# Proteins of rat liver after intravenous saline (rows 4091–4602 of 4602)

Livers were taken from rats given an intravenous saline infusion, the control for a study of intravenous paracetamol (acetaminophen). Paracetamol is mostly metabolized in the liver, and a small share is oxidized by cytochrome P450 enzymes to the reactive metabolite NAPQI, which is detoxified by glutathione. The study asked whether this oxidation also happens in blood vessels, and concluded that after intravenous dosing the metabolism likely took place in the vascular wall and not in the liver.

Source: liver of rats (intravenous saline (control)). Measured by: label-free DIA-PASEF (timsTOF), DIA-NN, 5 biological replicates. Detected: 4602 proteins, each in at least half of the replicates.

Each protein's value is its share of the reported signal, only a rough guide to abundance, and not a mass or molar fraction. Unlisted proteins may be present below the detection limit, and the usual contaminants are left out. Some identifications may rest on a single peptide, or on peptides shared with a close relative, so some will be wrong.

symbol,description,abundance (ppm),found_in
Pla2g15,Lysosomal phospholipase A and acyltransferase,8.4,5/5
Ppp1r3b,Protein phosphatase 1 regulatory subunit 3B,8.4,4/5
Map3k20,,8.4,3/5
Lars2,,8.4,5/5
Mcc,,8.4,5/5
Slc2a1,"Solute carrier family 2, facilitated glucose transporter member 1",8.3,4/5
Plekhf1,Pleckstrin homology domain-containing family F member 1,8.3,5/5
Rbm17,,8.3,5/5
Mt-Cyb,,8.3,4/5
Plekhb1,Pleckstrin homology domain-containing family B member 1,8.3,5/5
Rtn1,Reticulon-1,8.3,3/5
Clcc1,Chloride channel CLIC-like protein 1,8.3,5/5
Lemd3,,8.3,5/5
Uxt,Protein UXT,8.3,3/5
Clip2,CAP-Gly domain-containing linker protein 2,8.3,3/5
Cbx3,,8.2,4/5
Eif2ak4,eIF-2-alpha kinase GCN2,8.2,4/5
Als2,Alsin,8.2,5/5
Naa20,,8.2,5/5
Armc6,,8.2,5/5
Mlkl,,8.2,5/5
Sf3b5,,8.2,3/5
Abhd6,Monoacylglycerol lipase ABHD6,8.2,5/5
Usp39,,8.2,5/5
Ctbp2,C-terminal-binding protein 2,8.2,5/5
Nt5dc1,,8.1,3/5
Mphosph10,,8.1,4/5
Pcmtd1,,8.1,4/5
Ctcf,Transcriptional repressor CTCF,8.1,5/5
Taok2,Serine/threonine-protein kinase TAO2,8.1,3/5
Fip1l1,Pre-mRNA 3'-end-processing factor FIP1,8.1,3/5
Eif5b,Eukaryotic translation initiation factor 5B,8.1,4/5
Nagpa,,8.1,5/5
Trim32,,8.1,5/5
Bzw2,eIF5-mimic protein 1,8.1,5/5
Dut,Deoxyuridine 5'-triphosphate nucleotidohydrolase,8.1,3/5
Stx2,Syntaxin-2,8.1,5/5
Col6a2,,8.1,4/5
Tom1l1,TOM1-like protein 1,8,5/5
Wfs1,,8,5/5
Retreg3,,8,5/5
Slc35d1,,8,5/5
Tmem65,,8,3/5
Gpc6,,8,4/5
Ublcp1,Ubiquitin-like domain-containing CTD phosphatase 1,8,5/5
Golt1b,,8,4/5
Dars2,"Aspartate--tRNA ligase, mitochondrial",8,4/5
Rabac1,Prenylated Rab acceptor protein 1,8,5/5
Nup85,Nuclear pore complex protein Nup85,8,4/5
Stag2,,8,5/5
Ptpra,Receptor-type tyrosine-protein phosphatase alpha,8,4/5
Fabp3,"Fatty acid-binding protein, heart",8,3/5
Gnpat,Dihydroxyacetone phosphate acyltransferase,8,4/5
Coa6,,7.9,4/5
Tmf1,,7.9,5/5
Tmed8,,7.9,4/5
Rangrf,,7.9,4/5
Thumpd3,,7.9,5/5
Dnajc9,,7.9,3/5
Ppp1r8,,7.9,4/5
Gnpda1,,7.8,5/5
Coq10b,"Coenzyme Q-binding protein COQ10 homolog B, mitochondrial",7.8,5/5
Sult1c2a,Sulfotransferase 1C2A,7.8,4/5
Mrps35,,7.8,5/5
Selenot,Thioredoxin reductase-like selenoprotein T,7.8,3/5
Hmgb3,,7.8,3/5
Ankle2,Ankyrin repeat and LEM domain-containing protein 2,7.8,3/5
Efemp2,,7.8,4/5
Ccnt1,,7.8,4/5
Arhgef7,Rho guanine nucleotide exchange factor 7,7.7,5/5
Tial1,,7.7,5/5
Lrat,Lecithin retinol acyltransferase,7.7,4/5
Cwf19l1,,7.7,5/5
Map4k5,,7.7,5/5
Ppl,,7.7,3/5
Pole3,DNA polymerase epsilon subunit 3,7.7,4/5
Vps52,Vacuolar protein sorting-associated protein 52 homolog,7.7,4/5
Hgh1,Protein HGH1 homolog,7.7,5/5
Gls,"Glutaminase kidney isoform, mitochondrial",7.7,4/5
Tmcc3,,7.7,5/5
Tfip11,Tuftelin-interacting protein 11,7.7,5/5
Stk10,Serine/threonine-protein kinase 10,7.6,4/5
Stub1,E3 ubiquitin-protein ligase CHIP,7.6,4/5
Phldb2,,7.6,4/5
Kank4,,7.6,5/5
Ankmy2,,7.6,3/5
Tspan8,,7.6,3/5
Cog5,,7.6,5/5
Alkbh8,,7.6,5/5
Btbd11,,7.6,5/5
Pusl1,,7.6,5/5
Appl2,DCC-interacting protein 13-beta,7.5,5/5
Rab39a,,7.5,3/5
Stxbp6,,7.5,5/5
Fndc3b,,7.5,4/5
Aak1,AP2-associated protein kinase 1,7.5,5/5
Snupn,Snurportin-1,7.5,4/5
Ythdf3,,7.5,3/5
Tcf25,Ribosome quality control complex subunit TCF25,7.5,5/5
Setd3,Actin-histidine N-methyltransferase,7.4,4/5
Atp2b2,Plasma membrane calcium-transporting ATPase 2,7.4,5/5
Cyp3a62,,7.4,5/5
Tmsb4x,Thymosin beta-4,7.4,5/5
Arhgap5,,7.4,3/5
Hddc2,,7.4,3/5
Ypel5,,7.4,5/5
Cd93,Complement component C1q receptor,7.4,3/5
Tlr3,,7.4,5/5
ENSRNOG00000031879,,7.4,4/5
Ltn1,,7.4,4/5
Ap1g2,,7.4,3/5
Sumo3,Small ubiquitin-related modifier 3,7.3,4/5
Fchsd2,,7.3,5/5
Pard3,Partitioning defective 3 homolog,7.3,5/5
Slc12a4,Solute carrier family 12 member 4,7.3,4/5
Wars1,"Tryptophan--tRNA ligase, cytoplasmic",7.3,5/5
Map2k6,,7.3,4/5
ENSRNOG00000050118,,7.2,5/5
Klc1,Kinesin light chain 1,7.2,3/5
Exosc7,,7.2,4/5
Bin3,Bridging integrator 3,7.2,4/5
Atg9a,Autophagy-related protein 9A,7.2,5/5
Ankrd46,Ankyrin repeat domain-containing protein 46,7.2,5/5
Impact,Protein IMPACT,7.2,4/5
Mfap1a,,7.2,3/5
Mcl1,Induced myeloid leukemia cell differentiation protein Mcl-1 homolog,7.2,3/5
Wapl,,7.2,4/5
App,Amyloid-beta precursor protein,7.1,4/5
Tbxas1,Thromboxane-A synthase,7.1,4/5
Ppp1r7,Protein phosphatase 1 regulatory subunit 7,7.1,4/5
Fbn1,,7.1,4/5
Nup58,Nucleoporin p58/p45,7.1,4/5
Tmem168,Transmembrane protein 168,7.1,4/5
Pfkp,"ATP-dependent 6-phosphofructokinase, platelet type",7.1,3/5
Neo1,Neogenin,7.1,5/5
RGD:708506,,7.1,4/5
Arhgef40,,7.1,5/5
Slc16a7,Monocarboxylate transporter 2,7,3/5
Gnai1,Guanine nucleotide-binding protein G(i) subunit alpha-1,7,5/5
Gatad2b,,7,4/5
Jpt2,Jupiter microtubule associated homolog 2,7,5/5
Rnps1,RNA-binding protein with serine-rich domain 1,7,4/5
Pnpla8,Calcium-independent phospholipase A2-gamma,6.9,5/5
Epn2,Epsin-2,6.9,4/5
Trex1,,6.9,5/5
Baiap2,BAR/IMD domain-containing adapter protein 2,6.9,5/5
Ireb2,Iron-responsive element-binding protein 2,6.9,4/5
Ankrd13a,,6.9,4/5
Csf1r,Macrophage colony-stimulating factor 1 receptor,6.9,4/5
Ghdc,,6.9,5/5
Slc2a5,"Solute carrier family 2, facilitated glucose transporter member 5",6.9,5/5
Mthfr,,6.9,5/5
Hnf1a,Hepatocyte nuclear factor 1-alpha,6.9,3/5
Dpy19l3,,6.9,5/5
Igfbp5,Insulin-like growth factor-binding protein 5,6.8,5/5
Pex12,Peroxisome assembly protein 12,6.8,4/5
ENSRNOG00000049299,,6.8,4/5
Coa5,,6.8,5/5
St8sia3,,6.8,4/5
Serpinb2,Plasminogen activator inhibitor 2 type A,6.8,5/5
Tra2a,,6.8,4/5
C1qc,Complement C1q subcomponent subunit C,6.8,5/5
Coa4,,6.7,5/5
Dock8,,6.7,5/5
Tmem41b,Transmembrane protein 41B,6.7,5/5
Npl,N-acetylneuraminate lyase,6.7,4/5
Stx5,Syntaxin-5,6.6,5/5
Cpne7,Copine-7,6.6,3/5
Apol9a,,6.6,3/5
Tspan9,,6.6,3/5
Ndrg1,Protein NDRG1,6.6,3/5
Cog4,,6.6,5/5
Smad4,Mothers against decapentaplegic homolog 4,6.6,3/5
Slc30a10,,6.6,4/5
Prom2,Prominin-2,6.6,5/5
Ifih1,,6.6,5/5
Ccz1b,,6.6,5/5
Mtr,Methionine synthase,6.5,5/5
Zc3h11a,,6.5,4/5
Pdpk1,3-phosphoinositide-dependent protein kinase 1,6.5,5/5
Thoc7,,6.5,3/5
Arhgef37,Rho guanine nucleotide exchange factor 37,6.5,3/5
Cyp4a14,Cytochrome P450 4A14,6.5,3/5
Asap2,,6.5,3/5
Manbal,,6.5,5/5
Ptp4a1,Protein tyrosine phosphatase type IVA 1,6.4,3/5
Mrpl9,Large ribosomal subunit protein bL9m,6.4,4/5
Colec11,,6.4,5/5
Ten1,,6.4,4/5
RT1-CE7,,6.4,3/5
Crnkl1,Crooked neck-like protein 1,6.4,5/5
Cnrip1,CB1 cannabinoid receptor-interacting protein 1,6.4,3/5
Pdgfra,Platelet-derived growth factor receptor alpha,6.4,4/5
Ago1,,6.4,3/5
Akt1,RAC-alpha serine/threonine-protein kinase,6.3,4/5
Qsox2,,6.3,5/5
Fryl,,6.3,4/5
ENSRNOG00000046333,,6.3,5/5
Recql,ATP-dependent DNA helicase Q1,6.3,5/5
Trappc2,,6.3,3/5
Ngp,,6.3,4/5
Shtn1,Shootin-1,6.3,5/5
Ptprk,,6.3,5/5
Nif3l1,NIF3-like protein 1,6.3,4/5
Cfp,,6.2,4/5
Pi4k2a,Phosphatidylinositol 4-kinase type 2-alpha,6.2,4/5
Selenop,Selenoprotein P,6.2,4/5
Eif2b1,Translation initiation factor eIF2B subunit alpha,6.2,4/5
Ifit2,,6.2,5/5
C2cd2l,,6.2,5/5
Exosc10,Exosome complex component 10,6.2,5/5
Shroom1,,6.2,3/5
Pelp1,"Proline-, glutamic acid- and leucine-rich protein 1",6.2,5/5
Rnf2,E3 ubiquitin-protein ligase RING2,6.1,3/5
Stmn2,Stathmin-2,6.1,4/5
Dbr1,,6.1,4/5
Ripor1,Rho family-interacting cell polarization regulator 1,6.1,4/5
Srebf2,Sterol regulatory element-binding protein 2,6.1,4/5
Slc12a7,Solute carrier family 12 member 7,6.1,5/5
Carnmt1,Carnosine N-methyltransferase,6.1,5/5
Pten,"Phosphatidylinositol 3,4,5-trisphosphate 3-phosphatase and dual-specificity protein phosphatase PTEN",6.1,4/5
Cab39l,,6.1,4/5
Parg,Poly(ADP-ribose) glycohydrolase,6,5/5
Prmt1,Protein arginine N-methyltransferase 1,6,3/5
Tap2,Antigen peptide transporter 2,6,5/5
Rab23,,6,4/5
Fundc1,FUN14 domain-containing protein 1,6,3/5
Pxdn,,6,3/5
Ntmt1,N-terminal Xaa-Pro-Lys N-methyltransferase 1,6,5/5
Slc25a51,Mitochondrial nicotinamide adenine dinucleotide transporter SLC25A51,6,4/5
Wnk1,Serine/threonine-protein kinase WNK1,6,5/5
F13a1,Coagulation factor XIII A chain,6,4/5
Nfkbib,NF-kappa-B inhibitor beta,6,5/5
Magi1,"Membrane-associated guanylate kinase, WW and PDZ domain-containing protein 1",6,4/5
Mtrr,Methionine synthase reductase,6,5/5
Sin3a,,6,5/5
Tmx4,,6,4/5
Grsf1,,6,4/5
Fhod1,,5.9,5/5
Lipt1,,5.9,5/5
Uhrf1bp1,,5.9,5/5
Mrpl23,Large ribosomal subunit protein uL23m,5.9,4/5
Ecd,,5.8,5/5
Dmxl2,,5.8,4/5
Stx16,,5.8,5/5
Fgfr1op2,FGFR1 oncogene partner 2 homolog,5.8,3/5
Tp53bp2,,5.8,4/5
Brd2,Bromodomain-containing protein 2,5.8,4/5
Tax1bp1,Tax1-binding protein 1 homolog,5.8,3/5
Tbl1x,,5.8,3/5
Stk38l,,5.8,3/5
Pcolce,Procollagen C-endopeptidase enhancer 1,5.7,3/5
Pik3c3,Phosphatidylinositol 3-kinase catalytic subunit type 3,5.7,5/5
Golga7,Golgin subfamily A member 7,5.7,3/5
Gng11,Guanine nucleotide-binding protein G(I)/G(S)/G(O) subunit gamma-11,5.7,4/5
Gys1,"Glycogen [starch] synthase, muscle",5.7,5/5
Fyb1,FYN-binding protein 1,5.7,4/5
Ncald,Neurocalcin-delta,5.6,4/5
Vps33b,Vacuolar protein sorting-associated protein 33B,5.6,5/5
Inpp4a,Inositol polyphosphate-4-phosphatase type I A,5.6,3/5
Aspn,,5.6,3/5
Ehbp1,,5.6,4/5
Rpf2,,5.6,3/5
Fcgr3a,Low affinity immunoglobulin gamma Fc region receptor III-A,5.6,4/5
Ddx21,Nucleolar RNA helicase 2,5.5,4/5
Slc25a32,,5.5,5/5
Slc25a17,,5.5,3/5
Rasa3,Ras GTPase-activating protein 3,5.5,3/5
Ppbp,,5.5,5/5
Diaph3,Protein diaphanous homolog 3,5.5,3/5
Qrich1,,5.4,5/5
Mfsd6,,5.4,4/5
Ppp2cb,Serine/threonine-protein phosphatase 2A catalytic subunit beta isoform,5.4,3/5
Tor1b,,5.4,4/5
Snrpd2,,5.4,5/5
Rab17,,5.4,4/5
Rtp3,,5.4,3/5
Ppie,,5.4,5/5
Ocrl,Inositol polyphosphate 5-phosphatase OCRL,5.4,5/5
LOC100911295,,5.4,4/5
Vhl,von Hippel-Lindau disease tumor suppressor,5.4,3/5
Mrps16,,5.4,3/5
Pard3b,,5.3,4/5
Ddx41,,5.3,4/5
Nat2,Arylamine N-acetyltransferase 2,5.3,4/5
Eif4e2,,5.3,5/5
Cstf2t,,5.3,4/5
Clec1b,,5.2,3/5
Rnf123,E3 ubiquitin-protein ligase RNF123,5.2,3/5
Naa50,,5.2,4/5
Ranbp3,,5.2,4/5
Mfap2,,5.2,4/5
Zcchc8,,5.2,4/5
Irgq,,5.2,3/5
Sart1,U4/U6.U5 tri-snRNP-associated protein 1,5.1,4/5
Dhx16,,5.1,3/5
Lxn,Latexin,5.1,4/5
Rnd3,Rho-related GTP-binding protein RhoE,5.1,3/5
Rb1cc1,,5,3/5
Efemp1,EGF-containing fibulin-like extracellular matrix protein 1,5,4/5
Eif3h,Eukaryotic translation initiation factor 3 subunit H,5,5/5
Podxl,Podocalyxin,5,3/5
Gstm5,Glutathione S-transferase Mu 5,5,3/5
ENSRNOG00000061091,,5,5/5
Mtmr9,,4.9,4/5
Phactr4,,4.9,3/5
Dnaaf5,,4.9,5/5
Zyg11b,,4.9,3/5
P4ha2,,4.9,4/5
Tspan14,,4.9,5/5
Trub1,Pseudouridylate synthase TRUB1,4.9,4/5
Nme7,Nucleoside diphosphate kinase homolog 7,4.8,4/5
Rap2c,,4.8,4/5
Ttc1,,4.7,3/5
Trappc6a,,4.7,4/5
Ano7,Anoctamin-7,4.7,3/5
Plxnb1,,4.6,3/5
Wdr7,WD repeat-containing protein 7,4.6,3/5
Zc3h7a,,4.6,3/5
Txndc9,Thioredoxin domain-containing protein 9,4.6,4/5
Thoc3,,4.5,4/5
Atp5f1c,"ATP synthase F(1) complex subunit gamma, mitochondrial",4.5,4/5
Mcfd2,Multiple coagulation factor deficiency protein 2 homolog,4.5,3/5
Stk11,Serine/threonine-protein kinase STK11,4.5,3/5
Pcsk5,Proprotein convertase subtilisin/kexin type 5,4.5,5/5
Gbp2,Guanylate-binding protein 2,4.5,4/5
Cobl,Protein cordon-bleu,4.5,5/5
Vps51,,4.5,5/5
Keap1,Kelch-like ECH-associated protein 1,4.5,3/5
Cox16,,4.5,4/5
Usp33,,4.4,5/5
Met,Hepatocyte growth factor receptor,4.4,5/5
Ankhd1,,4.4,4/5
Cpsf3,,4.4,4/5
Cstf3,,4.4,3/5
Vps35l,VPS35 endosomal protein-sorting factor-like,4.4,3/5
Zbtb16,,4.4,4/5
Usp9y,,4.4,3/5
Prmt7,Protein arginine N-methyltransferase 7,4.4,4/5
Pds5b,Sister chromatid cohesion protein PDS5 homolog B,4.4,3/5
Ubr5,E3 ubiquitin-protein ligase UBR5,4.4,4/5
Ag2,Uncharacterized protein C11orf96 homolog,4.3,5/5
Repin1,DNA-binding protein REPIN1,4.3,5/5
Bcas2,,4.3,5/5
Arhgap32,,4.3,5/5
Ttc7b,,4.3,4/5
Mapt,Microtubule-associated protein tau,4.3,3/5
Fam49b,,4.3,4/5
Aven,,4.2,5/5
Slc9a8,Sodium/hydrogen exchanger 8,4.2,5/5
Eml3,,4.2,3/5
Cpeb4,,4.2,4/5
Ythdc1,YTH domain-containing protein 1,4.2,5/5
Rbm26,,4.2,5/5
Maea,E3 ubiquitin-protein transferase MAEA,4.1,3/5
Ankrd54,Ankyrin repeat domain-containing protein 54,4.1,4/5
Golt1a,,4.1,4/5
Bche,,4.1,3/5
Ripk1,,4.1,5/5
ENSRNOG00000012030,,4,3/5
Mbd3,,4,5/5
Cyp4a12,Cytochrome P450 4A12,4,5/5
Itpk1,,4,3/5
Nup153,Nuclear pore complex protein Nup153,4,5/5
RGD:1562987,,4,4/5
Ccdc134,Coiled-coil domain-containing protein 134,3.9,5/5
Pigt,,3.9,4/5
Mpeg1,Macrophage-expressed gene 1 protein,3.9,3/5
Arfrp1,ADP-ribosylation factor-related protein 1,3.9,5/5
Mcpt10,Granzyme-like protein 2,3.9,3/5
Arhgap29,Rho GTPase-activating protein 29,3.9,5/5
Ubxn6,,3.9,4/5
Cnot2,,3.9,4/5
Mrpl32,,3.8,4/5
Fastkd2,"FAST kinase domain-containing protein 2, mitochondrial",3.8,3/5
Camk2d,Calcium/calmodulin-dependent protein kinase type II subunit delta,3.8,3/5
Mical1,[F-actin]-monooxygenase MICAL1,3.8,3/5
Vti1a,Vesicle transport through interaction with t-SNAREs homolog 1A,3.8,3/5
Luzp1,Leucine zipper protein 1,3.8,5/5
Adnp,Activity-dependent neuroprotector homeobox protein,3.8,4/5
Polr1c,,3.7,3/5
Mcur1,,3.7,3/5
Luc7l,,3.7,3/5
Pald1,,3.7,3/5
Nfkb1,Nuclear factor NF-kappa-B p105 subunit,3.7,3/5
Serpinb6b,,3.7,3/5
Slc25a35,,3.6,3/5
Kalrn,Kalirin,3.6,3/5
Gabpa,,3.6,5/5
Slc9a1,Sodium/hydrogen exchanger 1,3.6,3/5
Tbl1xr1,,3.6,3/5
Prim2,DNA primase large subunit,3.6,4/5
Specc1l,Cytospin-A,3.6,3/5
Dnmbp,Dynamin-binding protein,3.6,3/5
Calcrl,Calcitonin gene-related peptide type 1 receptor,3.5,3/5
Acss1,,3.5,3/5
Itm2b,Integral membrane protein 2B,3.5,3/5
Uck1,,3.5,5/5
Sesn1,,3.5,3/5
Gtf2b,Transcription initiation factor IIB,3.5,3/5
Snap47,Synaptosomal-associated protein 47,3.5,4/5
Tinagl1,Tubulointerstitial nephritis antigen-like,3.5,3/5
Nudt13,,3.4,5/5
Uqcr11,,3.4,3/5
Raf1,RAF proto-oncogene serine/threonine-protein kinase,3.4,3/5
Wdr12,Ribosome biogenesis protein WDR12,3.4,4/5
Gsk3a,Glycogen synthase kinase-3 alpha,3.4,3/5
Mrps12,,3.4,4/5
Nap1l1,Nucleosome assembly protein 1-like 1,3.3,3/5
Dlg3,Disks large homolog 3,3.3,4/5
Ncf1,Neutrophil cytosolic factor 1,3.3,5/5
Pbrm1,,3.3,5/5
Crtc1,CREB-regulated transcription coactivator 1,3.3,4/5
Cdk11b,Cyclin-dependent kinase 11B,3.2,3/5
Masp1,Mannan-binding lectin serine protease 1,3.2,3/5
Kif21a,,3.2,4/5
Dlgap4,Disks large-associated protein 4,3.2,5/5
LOC100361913,,3.2,4/5
Rtn4,Reticulon-4,3.2,3/5
Ykt6,Synaptobrevin homolog YKT6,3.2,3/5
ENSRNOG00000051922,,3.2,3/5
Papola,,3.2,3/5
Nbn,Nibrin,3.1,3/5
Gtf2f2,General transcription factor IIF subunit 2,3.1,4/5
Polr2a,,3.1,3/5
Nudt6,Nucleoside diphosphate-linked moiety X motif 6,3.1,3/5
Wdr59,,3.1,3/5
Krt19,"Keratin, type I cytoskeletal 19",3,3/5
Mrpl44,,3,4/5
Uaca,,3,3/5
Epm2a,Laforin,3,3/5
Lamtor2,,3,3/5
LOC100911166,,3,4/5
Ppp1r9b,Neurabin-2,3,5/5
Htra1,Serine protease HTRA1,2.9,3/5
LOC690082,,2.9,3/5
Adamtsl4,ADAMTS-like protein 4,2.9,4/5
Rufy1,,2.9,3/5
Gatc,"Glutamyl-tRNA(Gln) amidotransferase subunit C, mitochondrial",2.9,3/5
Nfyc,Nuclear transcription factor Y subunit gamma,2.8,4/5
Nfx1,,2.8,3/5
Tsc1,Hamartin,2.8,4/5
LOC691143,,2.8,5/5
Abcb8,Mitochondrial potassium channel ATP-binding subunit,2.8,3/5
Dcp1a,,2.8,3/5
Psd3,,2.8,3/5
Sfr1,Swi5-dependent recombination DNA repair protein 1 homolog,2.8,3/5
Antxr2,,2.7,3/5
Vps33a,Vacuolar protein sorting-associated protein 33A,2.7,3/5
Cldn2,,2.7,4/5
Lgals3bp,Galectin-3-binding protein,2.7,3/5
Mtg1,,2.7,3/5
Aldoc,Fructose-bisphosphate aldolase C,2.6,3/5
Mt1,Metallothionein-1,2.6,5/5
Nup133,,2.6,3/5
Tusc2,,2.6,5/5
Ikbkb,Inhibitor of nuclear factor kappa-B kinase subunit beta,2.6,3/5
Eepd1,Endonuclease/exonuclease/phosphatase family domain-containing protein 1,2.5,3/5
Abcb6,ATP-binding cassette sub-family B member 6,2.5,3/5
Slc39a7,Zinc transporter SLC39A7,2.5,3/5
Arhgap12,,2.5,3/5
Pex2,Peroxisome biogenesis factor 2,2.4,3/5
Nup160,,2.4,3/5
Asb13,,2.3,3/5
Pxylp1,2-phosphoxylose phosphatase 1,2.3,3/5
Dhx38,,2.3,3/5
Pdcd2,Programmed cell death protein 2,2.3,3/5
Rbm42,RNA-binding protein 42,2.3,3/5
Zfp36l1,mRNA decay activator protein ZFP36L1,2.3,3/5
Zfyve9,,2.3,3/5
ENSRNOG00000061431,,2.3,3/5
Adgre1,Adhesion G protein-coupled receptor E2,2.2,4/5
Cmc4,,2.2,4/5
Fmnl3,,2.2,4/5
Scai,,2.2,5/5
Ddx47,,2.1,3/5
Oas1a,2'-5'-oligoadenylate synthase 1A,2.1,3/5
Nrbp1,,2.1,3/5
Pdlim4,PDZ and LIM domain protein 4,2,3/5
Magi3,"Membrane-associated guanylate kinase, WW and PDZ domain-containing protein 3",2,4/5
Cnnm2,Metal transporter CNNM2,2,3/5
Atg13,,2,4/5
Dctn5,,1.9,3/5
Polr2d,,1.9,3/5
Mtnd4,,1.9,3/5
Adarb1,Double-stranded RNA-specific editase 1,1.8,3/5
Chpt1,Cholinephosphotransferase 1,1.8,3/5
Serpinb1a,Leukocyte elastase inhibitor A,1.8,3/5
Cyp2b2,Cytochrome P450 2B2,1.8,3/5
Lrrc43,,1.7,4/5
Ppfia1,,1.7,3/5
Tap1,Antigen peptide transporter 1,1.7,3/5
B4gat1,,1.6,3/5
Naa25,"N-alpha-acetyltransferase 25, NatB auxiliary subunit",1.6,3/5
Itfg2,,1.6,4/5
Tmem176b,Transmembrane protein 176B,1.5,4/5
Mtco3,,1.5,4/5
Pnn,,1.5,3/5
Fmnl2,,1.5,3/5
ENSRNOG00000049552,,1.4,4/5
Tubb4a,,1.3,3/5
Zfyve19,,1.2,3/5
Apc,Adenomatous polyposis coli protein,1.2,3/5
Ano10,,1.2,3/5
Thoc5,THO complex subunit 5 homolog,1.2,3/5
Lrrc58,,1.1,3/5
Washc3,,1.1,3/5
Dchs1,Protocadherin-16,1.1,3/5
Vps37b,,1,3/5
Ptma,Prothymosin alpha,0.89,3/5
Rchy1,,0.85,3/5
Use1,,0.48,3/5